## Staphylococcus aureus Lactose phosphotransferase system repressor (SAUSA300_2156) [A0A0H2XG91]

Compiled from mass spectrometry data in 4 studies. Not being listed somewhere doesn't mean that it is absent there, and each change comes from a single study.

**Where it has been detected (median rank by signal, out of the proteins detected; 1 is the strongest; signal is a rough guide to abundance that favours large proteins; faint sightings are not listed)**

* cultured cells	no. 1100 of 1900 (2 studies, 1000 to 1200)

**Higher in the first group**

* Staphylococcus aureus USA300 JE2 cultures in BHI broth | cefazolin (16 µg/mL) vs untreated | 1.6x (n=3)
* Staphylococcus aureus JE2 (MRSA) cultures grown on agar | growth in milk vs growth on BHI | quantified only in Milk (n=5)

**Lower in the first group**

* Staphylococcus aureus USA300 Lac (JE2) cells | 6 µM L15 (5 h) vs DMSO | 1.8x (n=4)